## Cavia porcellus PSMD7 – MPN domain-containing protein

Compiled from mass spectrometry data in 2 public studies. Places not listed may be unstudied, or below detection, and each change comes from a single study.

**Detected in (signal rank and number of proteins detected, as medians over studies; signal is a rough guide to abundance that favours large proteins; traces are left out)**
- cochlea [rank 510 of 1300 (1 study)]
- retina [rank 2100 of 6600 (1 study)]
- choroid [rank 2500 of 6700 (1 study)]
- sclera [rank 2800 of 6100 (1 study)]